## Proteome of undifferentiated human induced pluripotent stem cells [1-415 of 2490]

These are whole-cell lysates of a human iPSC line, reprogrammed from adult dermal fibroblasts with non-integrating Sendai virus and grown on Matrigel in mTeSR1 medium. They were harvested on day 0, just before neural induction began, as the starting point of a differentiation time course.

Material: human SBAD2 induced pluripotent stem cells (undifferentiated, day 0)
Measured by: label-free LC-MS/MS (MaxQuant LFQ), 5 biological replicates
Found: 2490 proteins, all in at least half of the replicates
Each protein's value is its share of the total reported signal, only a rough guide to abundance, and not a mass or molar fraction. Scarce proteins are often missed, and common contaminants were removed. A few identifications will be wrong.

ACTG1: 5.6%; HSP90AB1: 2.2%; EEF1A1/EEF1A1P5: 1.5%; HSPA8: 1.4%; GAPDH: 1.3%; HNRNPA1/HNRNPA1L2: 1.3%; H4C1: 1.1%; TUBA1B: 1.1%; TUBB4B: 1.1%.
NPM1: 1%; H2AC18/H2AC14/H2AC12/…: 1%; H2BC14/H2BC15/H2BC9/…: 1%; ENO1: 0.9%; LDHB: 0.89%; HSPD1: 0.88%; EEF2: 0.86%; FLNA: 0.8%; ALDOA: 0.63%.
FASN: 0.63%; PRDX1: 0.62%; HNRNPU: 0.61%; H3C1/H3-4/H3-5: 0.6%; HNRNPA2B1: 0.59%; HNRNPK: 0.55%; TKT: 0.5%; HSPA5: 0.5%; YWHAE: 0.47%.
PPIA: 0.45%; NCL: 0.45%; HNRNPM: 0.44%; PKM: 0.43%; HNRNPC/HNRNPCL1/HNRNPCL2/…: 0.42%; PFN1: 0.41%; PDIA3: 0.41%; NASP: 0.38%; HSP90B1: 0.37%.
HSP90AA1: 0.36%; EIF4A1: 0.36%; ACTC1/ACTA2/ACTG2: 0.35%; TRIM28: 0.33%; YWHAZ: 0.33%; TPI1: 0.33%; RPS8: 0.33%; SFPQ: 0.33%; MYH9: 0.31%.
MYH10: 0.31%; VCP: 0.3%; HSPA4: 0.29%; CFL1: 0.29%; PHGDH: 0.28%; CLTC: 0.28%; RACK1: 0.28%; VCL: 0.27%; CSE1L: 0.27%.
RPL4: 0.27%; TPM4: 0.26%; HSPE1: 0.26%; ATP5F1B: 0.26%; NONO: 0.26%; PCBP1: 0.25%; RPS3A: 0.25%; VIM: 0.25%; HSPA9: 0.25%.
CALR: 0.25%; DDX5: 0.25%; HNRNPA3: 0.25%; HNRNPH1: 0.24%; TMSB4X: 0.24%; RPLP0/RPLP0P6: 0.24%; RPLP2: 0.24%; L1TD1: 0.24%; HNRNPD: 0.24%.
CCT8: 0.23%; RPL6: 0.23%; ATP5F1A: 0.23%; AHCY: 0.23%; TUBB2B: 0.23%; RCC2: 0.23%; SET: 0.23%; KRT8: 0.22%; LMNB1: 0.22%.
RPL13: 0.22%; YBX1: 0.22%; NME1: 0.22%; MATR3: 0.21%; ILF3: 0.21%; IDH1: 0.21%; PGK1: 0.21%; DHX9: 0.21%; HNRNPL: 0.21%.
UCHL1: 0.21%; RPSA: 0.21%; RAN: 0.2%; IGF2BP1: 0.2%; RPS3: 0.2%; PRDX6: 0.2%; CALM3/CALM2/CALM1: 0.2%; RPS4X: 0.2%; RPS18: 0.2%.
CCT2: 0.2%; PGAM1: 0.2%; RPL7A: 0.19%; UGP2: 0.19%; YWHAB: 0.19%; STIP1: 0.19%; SERPINH1: 0.19%; TCP1: 0.19%; KPNB1: 0.19%.
GSTP1: 0.19%; RBMX: 0.19%; RPL7: 0.19%; H1-4: 0.19%; XRCC6: 0.18%; PRKDC: 0.18%; DYNC1H1: 0.18%; PABPC1: 0.18%; LDHA: 0.17%.
RPL3: 0.17%; RPL10: 0.17%; LIN28A: 0.17%; EZR: 0.17%; TUBB: 0.17%; RPS2: 0.17%; EEF1D: 0.16%; PARP1: 0.16%; CCT5: 0.16%.
MTHFD1: 0.16%; RPL23A: 0.16%; PDIA4: 0.16%; YWHAQ: 0.16%; DPYSL3: 0.16%; MDH2: 0.16%; PAICS: 0.16%; IPO5: 0.16%; HMGB1: 0.15%.
XRCC5: 0.15%; RPL5: 0.15%; PEBP1: 0.15%; FSCN1: 0.15%; EIF5A/EIF5AL1/EIF5A2: 0.15%; CCT3: 0.15%; RPS14: 0.15%; RPS11: 0.15%; FKBP4: 0.15%.
GDI2: 0.14%; HMGA1: 0.14%; RPL8: 0.14%; DPYSL2: 0.14%; AASS: 0.14%; P4HB: 0.14%; RPS7: 0.14%; RPS12: 0.14%; ACTN4: 0.14%.
PGD: 0.14%; RPL15: 0.13%; UBA1: 0.13%; PTBP1: 0.13%; TNPO1: 0.13%; SLC25A5: 0.13%; CAP1: 0.13%; RPL32: 0.13%; SERBP1: 0.13%.
G3BP1: 0.13%; CCT6A: 0.13%; DBN1: 0.13%; LRPPRC: 0.13%; CCT4: 0.12%; SPTBN1: 0.12%; PPP2R1A: 0.12%; TBCA: 0.12%; H1-5: 0.12%.
FABP5: 0.12%; EPRS1: 0.12%; MAPRE1: 0.12%; PDIA6: 0.12%; MCM6: 0.12%; KHSRP: 0.12%; RPLP1: 0.12%; KRT18: 0.12%; PPIB: 0.12%.
EEF1G: 0.12%; YWHAH: 0.12%; PSAT1: 0.11%; RPS9: 0.11%; SYNCRIP: 0.11%; ACLY: 0.11%; MSN: 0.11%; SSB: 0.11%; RPS20: 0.11%.
FUBP1: 0.11%; SF3B1: 0.11%; RPS6: 0.11%; PTMA: 0.11%; GANAB: 0.11%; TUFM: 0.11%; MYL6: 0.11%; RPL12: 0.11%; TARS1: 0.11%.
NES: 0.11%; MCM3: 0.11%; DDX17: 0.11%; KPNA2: 0.1%; MCM7: 0.1%; SND1: 0.1%; SRSF1: 0.1%; RPL18: 0.1%; AARS1: 0.1%.
RPS27A/UBB/UBC: 0.1%; SPTAN1: 0.1%; PHB1: 0.1%; GART: 0.1%; IMPDH2: 0.1%; PCNA: 0.1%; HYOU1: 0.1%; RPS17: 0.1%; PARK7: 0.1%.
EIF3A: 0.099%; PA2G4: 0.099%; ATIC: 0.097%; RPL19: 0.097%; TAGLN: 0.096%; RPL27: 0.096%; RPL11: 0.095%; YWHAG: 0.094%; CKB: 0.094%.
CCT7: 0.094%; ANXA2/ANXA2P2: 0.093%; FLNB: 0.093%; RPS27: 0.092%; CLIC4: 0.092%; MCM4: 0.092%; DDX39B: 0.091%; PCBP2: 0.09%; NAP1L1: 0.09%.
CAND1: 0.09%; PSMD2: 0.09%; RPS5: 0.09%; SHMT2: 0.089%; HNRNPF: 0.089%; MDH1: 0.087%; GPI: 0.087%; TALDO1: 0.086%; FUS: 0.086%.
HSPA1B/HSPA1A: 0.086%; ATP1A1: 0.086%; WDR1: 0.085%; CRABP1: 0.085%; PHB2: 0.085%; CALD1: 0.083%; SLC3A2: 0.083%; MARCKS: 0.082%; DNMT3B: 0.082%.
KHDRBS1: 0.082%; RRBP1: 0.081%; PSIP1: 0.08%; EIF4G1: 0.08%; RBBP4: 0.08%; NUDC: 0.08%; PSAP: 0.08%; ST13/ST13P5/ST13P4: 0.079%; RPL23: 0.079%.
RPL27A: 0.078%; MCM2: 0.078%; PRDX2: 0.077%; MAP1B: 0.076%; MCM5: 0.076%; RPL31: 0.076%; RPS19: 0.076%; DDX21: 0.075%; RPL29: 0.075%.
HMGCS1: 0.075%; IGF2BP3: 0.075%; DARS1: 0.074%; RPS13: 0.074%; HSPH1: 0.074%; SALL2: 0.072%; RPL26: 0.072%; SNRPD2: 0.072%; ERH: 0.072%.
RUVBL2: 0.071%; VDAC1: 0.071%; SF3B2: 0.071%; RPL30: 0.071%; RPL22: 0.071%; CACYBP: 0.07%; RPS21: 0.07%; TPM3: 0.07%; RANBP1: 0.07%.
PRPF8: 0.069%; SNRNP200: 0.069%; ACTN1: 0.069%; RPS16: 0.069%; RANGAP1: 0.069%; BSG: 0.069%; ANXA5: 0.069%; TPM1: 0.068%; RPL21: 0.068%.
TPR: 0.068%; RPN1: 0.068%; SF3B3: 0.068%; RPL36: 0.068%; HSD17B4: 0.067%; CNN2: 0.067%; MIF: 0.067%; APEX1: 0.067%; TMSB10: 0.067%.
GOT2: 0.067%; DHX15: 0.066%; DDX3X: 0.066%; CANX: 0.065%; RPL28: 0.065%; PRKCSH: 0.065%; CBS: 0.065%; CAD: 0.065%; CLIC1: 0.065%.
ILF2: 0.064%; RPL18A: 0.064%; HNRNPA0: 0.064%; TXNDC5: 0.064%; CAPRIN1: 0.064%; RPL10A: 0.063%; RPS25: 0.063%; PFAS: 0.063%; SUMO2: 0.062%.
SUPT16H: 0.062%; RPL13A: 0.062%; VDAC2: 0.062%; EIF4A3: 0.062%; ALDOC: 0.062%; ADH5: 0.061%; PRMT1: 0.061%; CBX3: 0.061%; RPL17: 0.061%.
AKAP12: 0.061%; SRRM2: 0.061%; MAP4: 0.06%; SF3A1: 0.06%; RBM14: 0.06%; NUMA1: 0.06%; ACAT2: 0.059%; GTF2I: 0.059%; XPO1: 0.059%.
PODXL: 0.058%; PSMC4: 0.058%; GARS1: 0.058%; RPS15A: 0.058%; PSMC2: 0.058%; PSMD1: 0.057%; IMMT: 0.057%; RUVBL1: 0.057%; HNRNPH3: 0.057%.
ATP2A2: 0.056%; SRSF2: 0.055%; TMPO: 0.055%; UBE2N: 0.055%; PSMA7: 0.055%; YARS1: 0.055%; PSMB5: 0.055%; PSMC1: 0.054%; SRSF3: 0.054%.
BASP1: 0.054%; EIF3C/EIF3CL: 0.054%; RPS28: 0.054%; CAPZB: 0.054%; PSMC5: 0.053%; BCLAF1: 0.053%; RPL35: 0.052%; EIF2S3/EIF2S3B: 0.052%; DDB1: 0.052%.
MSH2: 0.052%; SEPTIN9: 0.052%; PPP1R12A: 0.052%; LARS1: 0.052%; RPL14: 0.052%; SEPTIN7: 0.052%; STMN1: 0.052%; EFTUD2: 0.051%; EIF4B: 0.051%.
ENAH: 0.051%; CTNNA1: 0.051%; NUP93: 0.051%; CSDE1: 0.051%; AP2B1: 0.051%; RPL9: 0.051%; GLG1: 0.051%; PTGES3: 0.051%; LASP1: 0.051%.
PGRMC1: 0.05%; HMGN3: 0.05%; HK1: 0.05%; RAD23B: 0.05%; STRAP: 0.049%; PSMA1: 0.049%; MSH6: 0.049%; CKAP4: 0.049%; SUB1: 0.049%.
CHD4: 0.049%; RPL35A: 0.048%; ARF1/ARF3: 0.048%; H2AZ2/H2AZ1: 0.048%; GMPS: 0.048%; PSMA5: 0.048%; MDN1: 0.048%; DDX1: 0.048%; ANXA6: 0.048%.
PSMA4: 0.048%; HNRNPR: 0.048%; SEPTIN2: 0.047%; SARNP: 0.047%; TARDBP: 0.047%; SSRP1: 0.047%; NACA: 0.047%; EIF3E: 0.047%; SNRNP70: 0.046%.
EEF1B2: 0.046%.

Translation factors, chaperones, histones and glycolytic enzymes dominate, typical of rapidly dividing stem cells. Fatty acid synthase, nucleolin and PHGDH rank high, in line with the strong biosynthetic and serine-synthesis activity of pluripotent cells.